**AMBRA1-FLAG interaction partners in human CHLA-266 ATRT cells treated with pevonedistat**

Anti-FLAG pull-downs were compared between CHLA-266 atypical teratoid rhabdoid tumour cells expressing FLAG-AMBRA1 and cells expressing FLAG alone, both treated with pevonedistat (MLN4924). The drug blocks cullin neddylation, inactivating cullin-RING ligases and often stabilising substrate–receptor complexes. AMBRA1 targets D-type cyclins for degradation through the CUL4–DDB1 ligase.

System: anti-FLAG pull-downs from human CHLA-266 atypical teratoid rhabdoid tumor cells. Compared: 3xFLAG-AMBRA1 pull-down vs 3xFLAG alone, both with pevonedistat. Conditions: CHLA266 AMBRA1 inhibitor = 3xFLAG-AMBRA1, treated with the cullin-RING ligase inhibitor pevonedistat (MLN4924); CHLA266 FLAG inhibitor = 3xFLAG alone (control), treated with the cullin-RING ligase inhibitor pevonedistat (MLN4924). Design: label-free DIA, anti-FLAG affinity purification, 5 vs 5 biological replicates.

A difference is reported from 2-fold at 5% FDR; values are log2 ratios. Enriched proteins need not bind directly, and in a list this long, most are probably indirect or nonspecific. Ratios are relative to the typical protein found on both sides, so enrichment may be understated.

Of 2949 proteins tested, 204 were enriched.

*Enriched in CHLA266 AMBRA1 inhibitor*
gene	protein name	log2 fold change	replicates agreeing
AMBRA1	Activating molecule in BECN1-regulated autophagy protein 1	+9.8	5/5
DDA1	DET1- and DDB1-associated protein 1	+7.4	5/5
DDB1	DNA damage-binding protein 1	+6.2	5/5
CUL4A	Cullin-4A	+5.0	5/5
BAG2	BAG family molecular chaperone regulator 2	+4.6	5/5
NISCH	Nischarin	+4.4	5/5
STUB1	E3 ubiquitin-protein ligase CHIP	+3.7	5/5
MPRIP	Myosin phosphatase Rho-interacting protein	+3.5	3/3
CUL4B	Cullin-4B	+3.4	5/5
PRAME	Melanoma antigen preferentially expressed in tumors	+3.3	5/5
DYNLL2	Dynein light chain 2, cytoplasmic	+3.3	5/5
KLHDC2	Kelch domain-containing protein 2	+3.3	5/5
FAM83H	Protein FAM83H	+3.2	5/5
ELOC	Elongin-C	+3.2	5/5
ELOB	Elongin-B	+3.2	5/5
LRRC42	Leucine-rich repeat-containing protein 42	+3.0	5/5
GTF2H2/GTF2H2C	General transcription factor IIH subunit 2	+3.0	5/5
RBX1	E3 ubiquitin-protein ligase RBX1	+2.9	5/5
DNAJB4	DnaJ homolog subfamily B member 4	+2.8	5/5
COQ8B	Atypical kinase COQ8B, mitochondrial	+2.8	5/5
DYNLL1/DYNLL2	Dynein light chain 1, cytoplasmic	+2.8	5/5
BAG5	BAG family molecular chaperone regulator 5	+2.7	5/5
SQSTM1	Sequestosome-1	+2.7	5/5
SEC16A	Protein transport protein Sec16A	+2.7	5/5
FMR1	Fragile X messenger ribonucleoprotein 1	+2.6	2/2
KANK2	KN motif and ankyrin repeat domain-containing protein 2	+2.6	5/5
LPCAT4	Lysophospholipid acyltransferase LPCAT4	+2.5	5/5
DNAJA3	DnaJ homolog subfamily A member 3, mitochondrial	+2.5	5/5
HSPA8	Heat shock cognate 71 kDa protein	+2.4	5/5
CLPB	Mitochondrial disaggregase	+2.3	5/5
DNA2	DNA replication ATP-dependent helicase/nuclease DNA2	+2.3	5/5
IDH3B	Isocitrate dehydrogenase [NAD] subunit beta, mitochondrial	+2.2	2/2
MLF2	Myeloid leukemia factor 2	+2.2	5/5
SFXN4	Sideroflexin-4	+2.2	5/5
CSNK1A1	Casein kinase I isoform alpha	+2.2	5/5
FLOT2	Flotillin-2	+2.2	5/5
DTL	Denticleless protein homolog	+2.1	5/5
HAX1	HCLS1-associated protein X-1	+2.1	5/5
SACM1L	Phosphatidylinositol-3-phosphatase SAC1	+2.0	5/5
SLC25A25	Mitochondrial adenyl nucleotide antiporter SLC25A25	+1.9	5/5
BCKDK	Branched-chain alpha-ketoacid dehydrogenase kinase	+1.9	5/5
TIMM13	Mitochondrial import inner membrane translocase subunit Tim13	+1.9	5/5
LRP6	Low-density lipoprotein receptor-related protein 6	+1.9	5/5
KIAA0232	Uncharacterized protein KIAA0232	+1.9	5/5
ATG9A	Autophagy-related protein 9A	+1.9	2/2
SPATA20	Spermatogenesis-associated protein 20	+1.9	5/5
HSPA13	Heat shock 70 kDa protein 13	+1.8	5/5
SLC25A10	Mitochondrial dicarboxylate carrier	+1.8	5/5
KBTBD6	Kelch repeat and BTB domain-containing protein 6	+1.8	5/5
HSPA2	Heat shock-related 70 kDa protein 2	+1.8	5/5
EHMT2	Histone-lysine N-methyltransferase EHMT2	+1.8	5/5
MAIP1	m-AAA protease-interacting protein 1, mitochondrial	+1.7	5/5
HSPA1L	Heat shock 70 kDa protein 1-like	+1.7	5/5
POLD1	DNA polymerase delta catalytic subunit	+1.7	5/5
CSNK1E	Casein kinase I isoform epsilon	+1.7	5/5
DNAJB14	DnaJ homolog subfamily B member 14	+1.7	5/5
SSBP1	Single-stranded DNA-binding protein, mitochondrial	+1.7	5/5
CHCHD4	Mitochondrial intermembrane space import and assembly protein 40	+1.7	5/5
PHKB	Phosphorylase b kinase regulatory subunit beta	+1.7	5/5
COPS2	COP9 signalosome complex subunit 2	+1.7	5/5
DNAJB12	DnaJ homolog subfamily B member 12	+1.7	5/5
PSMA3	Proteasome subunit alpha type-3	+1.6	5/5
COL26A1	Collagen alpha-1(XXVI) chain	+1.6	5/5
ZNF629	Zinc finger protein 629	+1.6	5/5
PCK2	Phosphoenolpyruvate carboxykinase [GTP], mitochondrial	+1.6	5/5
AIFM1	Apoptosis-inducing factor 1, mitochondrial	+1.6	5/5
CSNK1D/CSNK1E	Casein kinase I isoform delta	+1.6	5/5
UGP2	UTP--glucose-1-phosphate uridylyltransferase	+1.6	3/3
YTHDF3	YTH domain-containing family protein 3	+1.6	2/2
TUBB6	Tubulin beta-6 chain	+1.5	5/5
DNAJC7	DnaJ homolog subfamily C member 7	+1.5	5/5
CAD	Multifunctional protein CAD	+1.5	5/5
PEX1	Peroxisomal ATPase PEX1	+1.5	5/5
DNAJB1	DnaJ homolog subfamily B member 1	+1.5	5/5
HSPA6	Heat shock 70 kDa protein 6	+1.5	5/5
COPS3	COP9 signalosome complex subunit 3	+1.5	5/5
SDF2L1	Stromal cell-derived factor 2-like protein 1	+1.5	5/5
HAUS6	HAUS augmin-like complex subunit 6	+1.5	5/5
SLC25A13	Electrogenic aspartate/glutamate antiporter SLC25A13, mitochondrial	+1.5	5/5
BCAS3	BCAS3 microtubule associated cell migration factor	+1.5	5/5
DNAJA1	DnaJ homolog subfamily A member 1	+1.5	5/5
TUBA8	Tubulin alpha-8 chain	+1.5	5/5
FERMT2	Fermitin family homolog 2	+1.5	5/5
MED4	Mediator of RNA polymerase II transcription subunit 4	+1.5	4/4
HSPA1A/HSPA1B	Heat shock 70 kDa protein 1A	+1.5	5/5
CDC16	Cell division cycle protein 16 homolog	+1.4	5/5
DCAF7	DDB1- and CUL4-associated factor 7	+1.4	5/5
NDUFAF3	NADH dehydrogenase [ubiquinone] 1 alpha subcomplex assembly factor 3	+1.4	3/3
AHCTF1	Protein ELYS	+1.4	5/5
EMD	Emerin	+1.4	5/5
TMEM201	Transmembrane protein 201	+1.4	5/5
CHD3	Chromodomain-helicase-DNA-binding protein 3	+1.4	4/4
SOCS6	Suppressor of cytokine signaling 6	+1.4	5/5
TFB2M	Dimethyladenosine transferase 2, mitochondrial	+1.4	5/5
MSH6	DNA mismatch repair protein Msh6	+1.4	5/5
PPP5C	Serine/threonine-protein phosphatase 5	+1.4	4/4
WDR59	GATOR2 complex protein WDR59	+1.4	5/5
DMAC2	Distal membrane-arm assembly complex protein 2	+1.4	5/5
SEC13	Protein SEC13 homolog	+1.4	5/5
IFT140	Intraflagellar transport protein 140 homolog	+1.3	5/5
SLC25A12	Electrogenic aspartate/glutamate antiporter SLC25A12, mitochondrial	+1.3	5/5
ILK	Scaffold protein ILK	+1.3	5/5
ARHGEF2	Rho guanine nucleotide exchange factor 2	+1.3	5/5
DPYSL4	Dihydropyrimidinase-related protein 4	+1.3	4/4
SERPINF1	Pigment epithelium-derived factor	+1.3	5/5
WDR6	tRNA (34-2'-O)-methyltransferase regulator WDR6	+1.3	5/5
OGN	Mimecan	+1.3	5/5
UBE3C	Ubiquitin-protein ligase E3C	+1.3	5/5
ALG2	Alpha-1,3/1,6-mannosyltransferase ALG2	+1.3	5/5
DNAJB11	DnaJ homolog subfamily B member 11	+1.3	5/5
PGM3	Phosphoacetylglucosamine mutase	+1.3	5/5
TUBB3	Tubulin beta-3 chain	+1.3	5/5
DNAJA2	DnaJ homolog subfamily A member 2	+1.3	5/5
FBLN1	Fibulin-1	+1.3	5/5
DPYD	Dihydropyrimidine dehydrogenase [NADP(+)]	+1.3	5/5
DIAPH1	Protein diaphanous homolog 1	+1.2	5/5
MTO1	5-taurinomethyluridine-[tRNA] synthase subunit MTO1, mitochondrial	+1.2	5/5
NUP188	Nucleoporin NUP188	+1.2	5/5
COPB1	Coatomer subunit beta	+1.2	5/5
SUCLA2	Succinate--CoA ligase [ADP-forming] subunit beta, mitochondrial	+1.2	5/5
CDC42BPB	Serine/threonine-protein kinase MRCK beta	+1.2	5/5
NIPSNAP2	Protein NipSnap homolog 2	+1.2	5/5
ELP3	Elongator complex protein 3	+1.2	5/5
SLC25A5	ADP/ATP translocase 2	+1.2	5/5
AFG2B	ATPase family gene 2 protein homolog B	+1.2	5/5
ABCA3	Phospholipid-transporting ATPase ABCA3	+1.2	5/5
FARSA	Phenylalanine--tRNA ligase alpha subunit	+1.2	5/5
NUBP2	Cytosolic Fe-S cluster assembly factor NUBP2	+1.2	5/5
TIMM21	Mitochondrial import inner membrane translocase subunit Tim21	+1.2	5/5
ECHDC1	Ethylmalonyl-CoA decarboxylase	+1.2	5/5
DYRK1A	Dual specificity tyrosine-phosphorylation-regulated kinase 1A	+1.1	5/5
ADPGK	ADP-dependent glucokinase	+1.1	5/5
CDK6	Cyclin-dependent kinase 6	+1.1	5/5
CCND3	G1/S-specific cyclin-D3	+1.1	5/5
SLC25A11	Mitochondrial 2-oxoglutarate/malate carrier protein	+1.1	5/5
GALK1	Galactokinase	+1.1	5/5
PGRMC2	Membrane-associated progesterone receptor component 2	+1.1	3/3
SENP3	Sentrin-specific protease 3	+1.1	5/5
ANAPC5	Anaphase-promoting complex subunit 5	+1.1	4/4
SAMM50	Sorting and assembly machinery component 50 homolog	+1.1	5/5
AKAP8	A-kinase anchor protein 8	+1.1	5/5
ERGIC1	Endoplasmic reticulum-Golgi intermediate compartment protein 1	+1.1	4/4
SNX6	Sorting nexin-6	+1.1	5/5
PNPLA6	Patatin-like phospholipase domain-containing protein 6	+1.1	5/5
FKBP8	Peptidyl-prolyl cis-trans isomerase FKBP8	+1.1	5/5
DPM1	Dolichol-phosphate mannosyltransferase subunit 1	+1.1	5/5
NUP93	Nuclear pore complex protein Nup93	+1.1	5/5
PPP2R2A	Serine/threonine-protein phosphatase 2A 55 kDa regulatory subunit B alpha isoform	+1.1	5/5
PRKDC	DNA-dependent protein kinase catalytic subunit	+1.1	5/5
ANKRD52	Serine/threonine-protein phosphatase 6 regulatory ankyrin repeat subunit C	+1.1	5/5
USP12	Ubiquitin carboxyl-terminal hydrolase 12	+1.1	5/5
AGK	Acylglycerol kinase, mitochondrial	+1.1	5/5
TOMM22	Mitochondrial import receptor subunit TOM22 homolog	+1.1	5/5
TUBB4A	Tubulin beta-4A chain	+1.1	5/5
LRBA	Lipopolysaccharide-responsive and beige-like anchor protein	+1.1	5/5
SKIC3	Superkiller complex protein 3	+1.1	5/5
RNGTT	mRNA-capping enzyme	+1.1	5/5
ATAD3A	ATPase family AAA domain-containing protein 3A	+1.1	5/5
RBFOX2	RNA binding protein fox-1 homolog 2	+1.1	5/5
PCID2	PCI domain-containing protein 2	+1.0	5/5
SAMHD1	Deoxynucleoside triphosphate triphosphohydrolase SAMHD1	+1.0	5/5
AFG2A	ATPase family gene 2 protein homolog A	+1.0	5/5
USF3	Basic helix-loop-helix domain-containing protein USF3	+1.0	5/5
SLC25A22	Mitochondrial glutamate carrier 1	+1.0	5/5
PANK4	4'-phosphopantetheine phosphatase	+1.0	5/5
VPS4A	Vacuolar protein sorting-associated protein 4A	+1.0	5/5
TUBB	Tubulin beta chain	+1.0	5/5
ALG1	Chitobiosyldiphosphodolichol beta-mannosyltransferase	+1.0	5/5
UBIAD1	UbiA prenyltransferase domain-containing protein 1	+1.0	5/5
PFKP	ATP-dependent 6-phosphofructokinase, platelet type	+1.0	5/5
ELP1	Elongator complex protein 1	+1.0	5/5
HSPBP1	Hsp70-binding protein 1	+1.0	5/5
XPOT	Exportin-T	+1.0	4/4
NUP160	Nuclear pore complex protein Nup160	+1.0	5/5
GCDH	Glutaryl-CoA dehydrogenase, mitochondrial	+1.0	5/5
ATAD3B/ATAD3A	ATPase family AAA domain-containing protein 3B	+1.0	5/5
FAR1	Fatty acyl-CoA reductase 1	+1.0	5/5
TUBGCP2	Gamma-tubulin complex component 2	+1.0	5/5
TCHH	Trichohyalin	+1.0	5/5

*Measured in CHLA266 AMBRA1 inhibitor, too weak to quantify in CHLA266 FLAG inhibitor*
symbol	protein	replicates detected
SOCS4	Suppressor of cytokine signaling 4	5/5
GTF2H3	General transcription factor IIH subunit 3	5/5
RNF187	E3 ubiquitin-protein ligase RNF187	5/5
SPSB1	SPRY domain-containing SOCS box protein 1	5/5
COPS8	COP9 signalosome complex subunit 8	5/5
METTL13	eEF1A lysine and N-terminal methyltransferase	4/5
KCMF1	E3 ubiquitin-protein ligase KCMF1	5/5
CCND1	G1/S-specific cyclin-D1	5/5
LRRC28	Leucine-rich repeat-containing protein 28	4/5
B3GLCT	Beta-1,3-glucosyltransferase	5/5
ASB1	Ankyrin repeat and SOCS box protein 1	4/5
APPBP2	Amyloid protein-binding protein 2	5/5
MYO19	Unconventional myosin-XIX	5/5
LRRC41	Leucine-rich repeat-containing protein 41	5/5
THBS1	Thrombospondin-1	4/5
TRMT1	tRNA (guanine(26)-N(2))-dimethyltransferase	4/5
RAB40C	Ras-related protein Rab-40C	5/5
GTPBP6	Putative GTP-binding protein 6	4/5
SPECC1	Cytospin-B	4/5
PTOV1	Prostate tumor-overexpressed gene 1 protein	5/5
MAGED4	Melanoma-associated antigen D4	5/5
KNL1	Outer kinetochore KNL1 complex subunit KNL1	5/5
TCAF1	TRPM8 channel-associated factor 1	4/5
KIAA1671	Uncharacterized protein KIAA1671	4/5
ENDOG	Endonuclease G, mitochondrial	4/5

Cyclin D1, a known AMBRA1 substrate, was detected only with the bait under ligase inhibition. DDA1, DDB1, CUL4A and CUL4B are strongly enriched. The list also carries many CUL2/CUL5 substrate receptors: KLHDC2 and PRAME are enriched, and SOCS4, ASB1, SPSB1 and APPBP2 were found only with AMBRA1.